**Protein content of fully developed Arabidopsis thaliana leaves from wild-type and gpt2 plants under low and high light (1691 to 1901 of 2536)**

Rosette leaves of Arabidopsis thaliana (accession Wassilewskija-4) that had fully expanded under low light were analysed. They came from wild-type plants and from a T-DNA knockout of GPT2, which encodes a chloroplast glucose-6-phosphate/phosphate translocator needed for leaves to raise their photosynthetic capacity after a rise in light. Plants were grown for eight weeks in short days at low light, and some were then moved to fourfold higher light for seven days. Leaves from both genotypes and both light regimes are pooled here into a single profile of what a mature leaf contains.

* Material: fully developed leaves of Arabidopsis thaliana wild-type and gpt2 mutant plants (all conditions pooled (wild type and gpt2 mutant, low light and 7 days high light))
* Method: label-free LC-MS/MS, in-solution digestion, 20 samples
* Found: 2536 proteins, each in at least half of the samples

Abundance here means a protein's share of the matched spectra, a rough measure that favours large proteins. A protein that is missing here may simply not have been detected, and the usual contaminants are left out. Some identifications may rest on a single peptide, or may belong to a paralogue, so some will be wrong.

* GGT1 Glutathione hydrolase 1 [Q8VYW6] | 100 ppm, found in 19 of 20
* CuAOalpha2 Amine oxidase [copper-containing] alpha 2, peroxisomal [F4IAX0] | 100 ppm, found in 19 of 20
* AT5G25754 RNA polymerase I-associated factor PAF67 | 100 ppm, found in 14 of 20
* RPS7B Small ribosomal subunit protein eS7y [Q9M885] | 100 ppm, found in 18 of 20
* At4g27585 band 7 family protein [AT4G27585] | 100 ppm, found in 18 of 20
* PRP8A Pre-mRNA-processing-splicing factor 8A [Q9SSD2] | 100 ppm, found in 17 of 20
* AT1G01170 ozone-responsive stress-related protein, putative | 100 ppm, found in 17 of 20
* AT1G18270 ketose-bisphosphate aldolase class-II family protein | 100 ppm, found in 18 of 20
* AT5G64130 cAMP-regulated phosphoprotein 19-related protein | 100 ppm, found in 18 of 20
* TMN8/TMN9 Transmembrane 9 superfamily member 8 [F4KIB2] | 100 ppm, found in 15 of 20
* RH38 DEAD-box ATP-dependent RNA helicase 38 [Q93ZG7] | 100 ppm
* At2g05830 Methylthioribose-1-phosphate isomerase [Q9ZUG4] | 100 ppm, found in 16 of 20
* At4g28740 similar to LPA1 (LOW PSII ACCUMULATION1), binding [AT4G28740] | 100 ppm, found in 18 of 20
* RPL34B Large ribosomal subunit protein eL34y [Q9FE65] | 100 ppm, found in 18 of 20
* At5g27390 similar to unnamed protein product [AT5G27390] | 100 ppm, found in 19 of 20
* AT1G49670.1 ARP protein (REF) | 100 ppm, found in 17 of 20
* AGAL3 Alpha-galactosidase 3 [Q8VXZ7] | 100 ppm, found in 17 of 20
* At1g30630 Coatomer subunit epsilon-1 [Q9SA78] | 100 ppm, found in 19 of 20
* CYP83B1 Cytochrome P450 83B1 [O65782] | 100 ppm, found in 16 of 20
* SUC2 Sucrose transport protein SUC2 [Q39231] | 100 ppm
* MORF9 Multiple organellar RNA editing factor 9, chloroplastic [Q9LPZ1] | 100 ppm, found in 18 of 20
* At2g36580 pyruvate kinase, putative [AT2G36580] | 100 ppm, found in 11 of 20
* At2g45300 3-phosphoshikimate 1-carboxyvinyltransferase, chloroplastic [P05466] | 100 ppm, found in 16 of 20
* At2g34250 AT2G34250 protein [AT2G34250] | 100 ppm, found in 14 of 20
* AT3G55200.1 splicing factor, putative | 100 ppm, found in 18 of 20
* GGH2 Gamma-glutamyl hydrolase 2 [O65355] | 100 ppm, found in 18 of 20
* ABCB25 ABC transporter B family member 25, mitochondrial [Q9LVM1] | 100 ppm, found in 16 of 20
* AT3G11780 MD-2-related lipid recognition domain-containing protein / ML domain-containing protein | 100 ppm, found in 17 of 20
* TMN1 Transmembrane 9 superfamily member 1 [Q940G0] | 100 ppm, found in 17 of 20
* BFRUCT3 Acid beta-fructofuranosidase 3, vacuolar [Q43348] | 100 ppm, found in 19 of 20
* EREL1 PX domain-containing protein EREL1 [F4JTJ2] | 100 ppm, found in 13 of 20
* PAPP5 Serine/threonine-protein phosphatase 5 [Q84XU2] | 100 ppm, found in 17 of 20
* SS3 Starch synthase 3, chloroplastic/amyloplastic [F4IAG2] | 100 ppm, found in 17 of 20
* LRK10L-2.6 Protein SUPPRESSOR OF NPR1-1 CONSTITUTIVE 4 [D7SFH9] | 100 ppm, found in 17 of 20
* AT5G14030.1 translocon-associated protein beta (TRAPB) family protein | 100 ppm, found in 16 of 20
* CRT2/CRT1 Calreticulin-2 [Q38858] | 100 ppm, found in 14 of 20
* ND2 NADH-ubiquinone oxidoreductase chain 2 [O05000] | 100 ppm, found in 16 of 20
* BXL1 Beta-D-xylosidase 1 [Q9FGY1] | 100 ppm, found in 19 of 20
* ILA Protein ILITYHIA [F4I893] | 100 ppm, found in 16 of 20
* At5g48440 FAD-dependent oxidoreductase domain-containing protein 1 [AT5G48440] | 100 ppm, found in 16 of 20
* ISA2 Isoamylase 2, chloroplastic [Q8L735] | 100 ppm, found in 16 of 20
* At4g36750 Probable NAD(P)H dehydrogenase (quinone) FQR1-like 2 [O23207] | 98 ppm, found in 15 of 20
* rpoA DNA-directed RNA polymerase subunit alpha [P56762] | 97 ppm, found in 19 of 20
* GLP1 Germin-like protein subfamily 3 member 1 [P94040] | 97 ppm
* At3g62110 glycoside hydrolase family 28 protein / polygalacturonase (pectinase) family protein [AT3G62110] | 97 ppm, found in 18 of 20
* LTPG6 Non-specific lipid transfer protein GPI-anchored 6 [F4I082] | 97 ppm, found in 17 of 20
* FTSZ2-2 Cell division protein FtsZ homolog 2-2, chloroplastic [Q9LXJ0] | 97 ppm, found in 16 of 20
* PFP-BETA2 Pyrophosphate--fructose 6-phosphate 1-phosphotransferase subunit beta 2 [F4JGR5] | 97 ppm, found in 17 of 20
* AT3G11400 EIF3G1 (eukaryotic translation initiation factor 3G1) | 97 ppm, found in 18 of 20
* RPL6A Large ribosomal subunit protein eL6z [Q9FZ76] | 96 ppm, found in 16 of 20
* At3g51140 heat shock protein binding [AT3G51140] | 96 ppm, found in 17 of 20
* PCMP-H68 Pentatricopeptide repeat-containing protein At1g34160 [Q9FX24] | 96 ppm, found in 19 of 20
* CYOP Probable cytosolic oligopeptidase A [Q949P2] | 96 ppm, found in 16 of 20
* OEP37 Outer envelope pore protein 37, chloroplastic [O80565] | 96 ppm, found in 19 of 20
* PSD3 Phosphatidylserine decarboxylase proenzyme 3 [A4GNA8] | 96 ppm, found in 15 of 20
* At4g29480 mitochondrial ATP synthase g subunit family protein [AT4G29480] | 96 ppm, found in 15 of 20
* At2g34310 Uncharacterized protein [AT2G34310] | 96 ppm, found in 16 of 20
* At3g20680 (thale cress) hypothetical protein [AT3G20680] | 96 ppm, found in 18 of 20
* TGD2 Protein TRIGALACTOSYLDIACYLGLYCEROL 2, chloroplastic [Q9LTR2] | 96 ppm, found in 17 of 20
* SSU3 3-isopropylmalate dehydratase small subunit 3 [Q9LYT7] | 96 ppm, found in 14 of 20
* AHA2 ATPase 2, plasma membrane-type [P19456] | 96 ppm, found in 17 of 20
* LTP3 Non-specific lipid-transfer protein 3 [Q9LLR7] | 96 ppm, found in 19 of 20
* At5g66470 GTPase ERA-like, chloroplastic [Q8VZ74] | 96 ppm, found in 16 of 20
* At1g13470 similar to unknown protein [AT1G13470] | 96 ppm, found in 15 of 20
* FYPP3 Phytochrome-associated serine/threonine-protein phosphatase 3 [Q9LHE7] | 96 ppm, found in 16 of 20
* AT2G43180 catalytic | 96 ppm, found in 18 of 20
* PDIL5-2 Protein disulfide-isomerase 5-2 [Q94F09] | 96 ppm, found in 16 of 20
* At4g08280 similar to unnamed protein product [AT4G08280] | 95 ppm, found in 17 of 20
* NHL3 NDR1/HIN1-like protein 3 [Q9FNH6] | 95 ppm, found in 14 of 20
* SKD1 Protein SUPPRESSOR OF K(+) TRANSPORT GROWTH DEFECT 1 [Q9ZNT0] | 95 ppm, found in 17 of 20
* At4g31340 Uncharacterized protein At4g31340 [AT4G31340] | 95 ppm, found in 16 of 20
* SAMC1 S-adenosylmethionine carrier 1, chloroplastic/mitochondrial [Q94AG6] | 95 ppm, found in 18 of 20
* APL3 Glucose-1-phosphate adenylyltransferase large subunit 3, chloroplastic [P55231] | 95 ppm, found in 14 of 20
* AT5G04830 similar to unknown | 95 ppm, found in 18 of 20
* RPP1A Large ribosomal subunit protein P1w [Q8LCW9] | 95 ppm, found in 13 of 20
* TFCA Tubulin-folding cofactor A [O04350] | 95 ppm, found in 19 of 20
* OEP24B Outer envelope pore protein 24B, chloroplastic [Q8H0Y1] | 95 ppm, found in 16 of 20
* At2g20760 Clathrin light chain 1 [Q9SKU1] | 95 ppm, found in 15 of 20
* At3g53180 glutamate-ammonia ligase [AT3G53180] | 95 ppm, found in 17 of 20
* RBP45B Polyadenylate-binding protein RBP45B [Q9SAB3] | 95 ppm, found in 18 of 20
* ETFA Electron transfer flavoprotein subunit alpha, mitochondrial [Q9C6I6] | 94 ppm, found in 17 of 20
* RABG3A Ras-related protein RABG3a [Q948K8] | 94 ppm, found in 16 of 20
* At3g08943 ARM repeat superfamily protein [AT3G08943] | 94 ppm, found in 15 of 20
* At2g17340 Damage-control phosphatase At2g17340 [Q949P3] | 94 ppm, found in 14 of 20
* At2g46540 similar to unknown [AT2G46540] | 94 ppm, found in 16 of 20
* CSY3 Citrate synthase 3, peroxisomal [Q9SJH7] | 92 ppm, found in 18 of 20
* ACC1 Acetyl-CoA carboxylase 1 [Q38970] | 92 ppm, found in 14 of 20
* PAE11 Pectin acetylesterase 11 [Q9FH82] | 92 ppm, found in 19 of 20
* At2g35810 unknown protein [AT2G35810] | 92 ppm
* ACLB-2 ATP-citrate synthase beta chain protein 2 [Q9FGX1] | 91 ppm, found in 15 of 20
* PBD2 Proteasome subunit beta type-2-B [O24633] | 91 ppm, found in 13 of 20
* SDH6 Succinate dehydrogenase subunit 6, mitochondrial [Q941A6] | 91 ppm, found in 19 of 20
* RABA4B Ras-related protein RABA4b [Q9SMQ6] | 91 ppm, found in 18 of 20
* At1g49140 NADH dehydrogenase [ubiquinone] 1 beta subcomplex subunit 10-A [Q9M9B4] | 91 ppm, found in 14 of 20
* PGR5 Protein PROTON GRADIENT REGULATION 5, chloroplastic [Q9SL05] | 91 ppm
* GET3D ATPase GET3D, chloroplastic [Q6DYE4] | 91 ppm, found in 19 of 20
* NTF2 Nuclear transport factor 2 [Q9FME2] | 91 ppm, found in 15 of 20
* At3g20790 oxidoreductase family protein [AT3G20790] | 91 ppm
* BSL1 Serine/threonine-protein phosphatase BSL1 [Q8L7U5] | 91 ppm, found in 14 of 20
* TUBA1 Tubulin alpha-1 chain [P11139] | 91 ppm, found in 18 of 20
* GSTU18 Glutathione S-transferase U18 [Q9FUS9] | 90 ppm
* SCPL29 Serine carboxypeptidase-like 29 [Q949Q7] | 90 ppm
* DEGP5 Protease Do-like 5, chloroplastic [Q9SEL7] | 90 ppm, found in 19 of 20
* At5g62140 similar to unknown [AT5G62140] | 90 ppm, found in 19 of 20
* LTPG1 Non-specific lipid transfer protein GPI-anchored 1 [Q9C7F7] | 90 ppm, found in 16 of 20
* PYRE-F Uridine 5'-monophosphate synthase [Q42586] | 90 ppm, found in 19 of 20
* FLAP1 FLUCTUATING-LIGHT-ACCLIMATION protein 1, chloroplastic [Q8RWI0] | 90 ppm, found in 17 of 20
* At1g71950 identical protein binding / subtilase [AT1G71950] | 90 ppm, found in 19 of 20
* PFP-BETA1 Pyrophosphate--fructose 6-phosphate 1-phosphotransferase subunit beta 1 [Q8W4M5] | 90 ppm
* DHDPS2 4-hydroxy-tetrahydrodipicolinate synthase 2, chloroplastic [Q9FVC8] | 90 ppm, found in 15 of 20
* PANK2 Pantothenate kinase 2 [Q8L5Y9] | 90 ppm, found in 19 of 20
* At4g12980 Cytochrome b561 and DOMON domain-containing protein At4g12980 [Q9SV71] | 90 ppm, found in 17 of 20
* PIP Proline iminopeptidase [P93732] | 90 ppm, found in 16 of 20
* At1g07440 Tropinone reductase homolog At1g07440 [P0DKI3] | 90 ppm, found in 14 of 20
* FTSH9 ATP-dependent zinc metalloprotease FTSH 9, chloroplastic [Q9FIM2] | 90 ppm, found in 17 of 20
* ndhA NAD(P)H-quinone oxidoreductase subunit 1, chloroplastic [Q37165] | 90 ppm, found in 19 of 20
* APS2 ATP sulfurylase 2 [Q43870] | 90 ppm, found in 14 of 20
* At5g56260 Putative 4-hydroxy-4-methyl-2-oxoglutarate aldolase 3 [Q9FH13] | 89 ppm, found in 15 of 20
* PME44 Probable pectinesterase/pectinesterase inhibitor 44 [Q9SMY7] | 89 ppm, found in 16 of 20
* At2g25730 Zinc finger FYVE domain protein [AT2G25730] | 89 ppm, found in 19 of 20
* At2g23820 metal-dependent phosphohydrolase HD domain-containing protein [AT2G23820] | 89 ppm, found in 16 of 20
* UCRY Cytochrome b-c1 complex subunit 10, mitochondrial [Q94K78] | 89 ppm, found in 17 of 20
* KDSA1 2-dehydro-3-deoxyphosphooctonate aldolase 1 [Q9AV97] | 89 ppm, found in 19 of 20
* AT5G65760.1 serine carboxypeptidase S28 family protein | 89 ppm, found in 15 of 20
* MRF3 MA3 DOMAIN-CONTAINING TRANSLATION REGULATORY FACTOR 3 [Q8W4Q4] | 89 ppm, found in 14 of 20
* AT1G35420 dienelactone hydrolase family protein | 89 ppm, found in 16 of 20
* WNK8 Serine/threonine-protein kinase WNK8 [Q944Q0] | 89 ppm, found in 16 of 20
* CURT1D Protein CURVATURE THYLAKOID 1D, chloroplastic [Q8LDD3] | 89 ppm, found in 18 of 20
* At2g34040 apoptosis inhibitory 5 (API5) family protein [AT2G34040] | 89 ppm, found in 15 of 20
* CRR41 Protein CHLORORESPIRATORY REDUCTION 41, chloroplastic [Q9C685] | 89 ppm, found in 15 of 20
* At5g47030 ATP synthase subunit delta', mitochondrial [Q96252] | 89 ppm, found in 16 of 20
* RD19A Cysteine protease RD19A [P43296] | 89 ppm, found in 15 of 20
* FER1 Ferritin-1, chloroplastic [Q39101] | 89 ppm, found in 14 of 20
* FAX1 Protein FATTY ACID EXPORT 1, chloroplastic [Q93V66] | 89 ppm, found in 16 of 20
* RE Protein RETICULATA, chloroplastic [B9DFK5] | 89 ppm, found in 18 of 20
* LQY1 Protein disulfide-isomerase LQY1, chloroplastic [Q8GSJ6] | 89 ppm, found in 16 of 20
* GSTT1 Glutathione S-transferase T1 [Q9ZRT5] | 89 ppm, found in 15 of 20
* CIB22 NADH dehydrogenase [ubiquinone] 1 beta subcomplex subunit 9 [Q945M1] | 88 ppm, found in 15 of 20
* CCaP2 Cytosolic calcium-binding protein 2 [O65370] | 88 ppm, found in 15 of 20
* RAD23D Ubiquitin receptor RAD23d [Q84L30] | 88 ppm, found in 15 of 20
* SYP22 Syntaxin-22 [P93654] | 88 ppm, found in 16 of 20
* E1-BETA-2 Pyruvate dehydrogenase E1 component subunit beta-3, chloroplastic [O64688] | 88 ppm, found in 14 of 20
* VSP2 Vegetative storage protein 2 [O82122] | 87 ppm, found in 13 of 20
* NUDT24 Nudix hydrolase 24, chloroplastic [P0C026] | 86 ppm, found in 10 of 20
* MIC60 MICOS complex subunit MIC60, mitochondrial [Q9ASV5] | 86 ppm, found in 12 of 20
* At5g19440 cinnamyl-alcohol dehydrogenase, putative (CAD) [AT5G19440] | 86 ppm, found in 19 of 20
* AT3G43540 Protein of unknown function (DUF1350) | 86 ppm, found in 17 of 20
* CAS1 Cycloartenol synthase [P38605] | 85 ppm, found in 19 of 20
* At5g57345 similar to unknown [AT5G57345] | 85 ppm
* RPL12B Large ribosomal subunit protein uL11y [Q9LFH5] | 85 ppm, found in 12 of 20
* At3g16850 glycoside hydrolase family 28 protein / polygalacturonase (pectinase) family protein [AT3G16850] | 85 ppm, found in 18 of 20
* GAUT9 Probable galacturonosyltransferase 9 [Q9FWA4] | 85 ppm, found in 18 of 20
* SPS2 Solanesyl diphosphate synthase 2, chloroplastic [Q76FS5] | 85 ppm
* At1g42960 expressed protein localized to the inner membrane of the chloroplast. [AT1G42960] | 85 ppm
* AKHSDH2 Bifunctional aspartokinase/homoserine dehydrogenase 2, chloroplastic [O81852] | 85 ppm, found in 14 of 20
* COPT5 Copper transporter 5 [Q93VM8] | 85 ppm
* At1g28600 GDSL esterase/lipase At1g28600 [Q94F40] | 85 ppm, found in 14 of 20
* At2g47710 Adenine nucleotide alpha hydrolases-like superfamily protein [AT2G47710] | 85 ppm, found in 16 of 20
* GRXC5 Glutaredoxin-C5, chloroplastic [Q8GWS0] | 84 ppm, found in 16 of 20
* SEOA Protein SIEVE ELEMENT OCCLUSION A [Q93XX2] | 84 ppm, found in 15 of 20
* WEB1 Protein WEAK CHLOROPLAST MOVEMENT UNDER BLUE LIGHT 1 [O48724] | 84 ppm, found in 19 of 20
* At2g21270 (thale cress) hypothetical protein [AT2G21270] | 84 ppm, found in 19 of 20
* AXS1 UDP-D-apiose/UDP-D-xylose synthase 1 [Q9ZUY6] | 84 ppm, found in 14 of 20
* At5g22580 Stress-response A/B barrel domain-containing protein At5g22580 [Q9FK81] | 84 ppm, found in 17 of 20
* AT4G20760.1 short-chain dehydrogenase/reductase (SDR) family protein | 84 ppm, found in 17 of 20
* MPK4 Mitogen-activated protein kinase 4 [Q39024] | 84 ppm, found in 17 of 20
* PNSB5 Photosynthetic NDH subunit of subcomplex B 5, chloroplastic [Q9FG89] | 84 ppm, found in 17 of 20
* HINT1 Adenylylsulfatase HINT1 [Q8GUN2] | 84 ppm, found in 18 of 20
* At4g37560 formamidase, putative / formamide amidohydrolase, putative [AT4G37560] | 84 ppm, found in 16 of 20
* TUBB6 Tubulin beta-6 chain [P29514] | 84 ppm, found in 16 of 20
* AT2G35660.1 | 84 ppm, found in 14 of 20
* AT3G59870.1 unknown protein | 84 ppm, found in 19 of 20
* At5g27560 similar to unnamed protein product [AT5G27560] | 84 ppm, found in 16 of 20
* CCT6B T-complex protein 1 subunit zeta 2 [Q8L7N0] | 84 ppm, found in 12 of 20
* At2g47380 Probable cytochrome c oxidase subunit 5C-1 [O22912] | 84 ppm, found in 17 of 20
* RGLG4 E3 ubiquitin-protein ligase RGLG4 [Q9SAL0] | 84 ppm, found in 16 of 20
* SQD1 UDP-sulfoquinovose synthase, chloroplastic [O48917] | 84 ppm, found in 16 of 20
* SHM2 Serine hydroxymethyltransferase 2, mitochondrial [Q94C74] | 84 ppm, found in 18 of 20
* ATP4 ATP synthase protein MI25 [Q04613] | 83 ppm, found in 14 of 20
* At3g54760 Dentin sialophosphoprotein-like protein [AT3G54760] | 83 ppm, found in 17 of 20
* MENB 1,4-dihydroxy-2-naphthoyl-CoA synthase, peroxisomal [Q8GYN9] | 83 ppm, found in 16 of 20
* At4g13780 Methionine--tRNA ligase, cytoplasmic [Q9SVN5] | 83 ppm, found in 16 of 20
* MAP1B Methionine aminopeptidase 1B, chloroplastic [Q9FV52] | 83 ppm, found in 17 of 20
* ANN2 Annexin D2 [Q9XEE2] | 83 ppm, found in 18 of 20
* At3g28610 AAA-ATPase At3g28610 [Q9LJJ5] | 83 ppm, found in 13 of 20
* BG2 Glucan endo-1,3-beta-glucosidase, acidic isoform [P33157] | 83 ppm, found in 12 of 20
* At1g21500 (thale cress) hypothetical protein [AT1G21500] | 83 ppm, found in 14 of 20
* PRFB1 Peptide chain release factor PrfB1, chloroplastic [Q9LVY0] | 83 ppm, found in 13 of 20
* AT1G04530.1 binding | 83 ppm, found in 18 of 20
* TIF3F1 Eukaryotic translation initiation factor 3 subunit F [O04202] | 83 ppm, found in 17 of 20
* FKBP12 Peptidyl-prolyl cis-trans isomerase FKBP12 [Q8LGG0] | 83 ppm, found in 17 of 20
* At5g07340 Calnexin homolog 2 [Q38798] | 83 ppm, found in 15 of 20
* MRSA2 Peptide methionine sulfoxide reductase A2 [Q9LY15] | 83 ppm, found in 15 of 20
* PXM16 Insulin-degrading enzyme-like 1, peroxisomal [O22941] | 83 ppm, found in 16 of 20
* At4g19880 similar to unknown protein [AT4G19880] | 83 ppm, found in 17 of 20
* VTI11 Vesicle transport v-SNARE 11 [Q9SEL6] | 83 ppm, found in 15 of 20
* PRS4 Ribose-phosphate pyrophosphokinase 4 [Q680A5] | 82 ppm, found in 14 of 20
* At5g37475 translation initiation factor-related [AT5G37475] | 82 ppm, found in 14 of 20
* UGT78D2 Flavonol 3-O-glucosyltransferase [Q9LFJ8] | 82 ppm, found in 10 of 20
* APK1 Adenylyl-sulfate kinase 1, chloroplastic [Q43295] | 82 ppm, found in 15 of 20
* HSP70-4 Heat shock 70 kDa protein 4 [Q9LHA8] | 81 ppm, found in 11 of 20
* At1g64680 unknown protein [AT1G64680] | 80 ppm, found in 19 of 20
* DJA6 Chaperone protein dnaJ A6, chloroplastic [Q9SJZ7] | 79 ppm, found in 18 of 20
* At1g10417 Encodes protein with unknown function whose expression is repressed by inoculation with Agrobacterium tumerifaciens. [AT1G10417] | 79 ppm, found in 16 of 20
* UAH Ureidoglycolate hydrolase [Q8VXY9] | 79 ppm, found in 19 of 20
* At1g76160 SKS5 (SKU5 Similar 5) [AT1G76160] | 79 ppm, found in 19 of 20
* At1g71480 Nuclear transport factor 2 (NTF2) family protein [AT1G71480] | 79 ppm, found in 18 of 20
* At5g54750 Trafficking protein particle complex subunit [AT5G54750] | 79 ppm, found in 17 of 20
* RPS3B Small ribosomal subunit protein uS3y [Q9M339] | 79 ppm, found in 17 of 20
* ISPF 2-C-methyl-D-erythritol 2,4-cyclodiphosphate synthase, chloroplastic [Q9CAK8] | 79 ppm, found in 17 of 20
* ASD1 Alpha-L-arabinofuranosidase 1 [Q9SG80] | 79 ppm, found in 18 of 20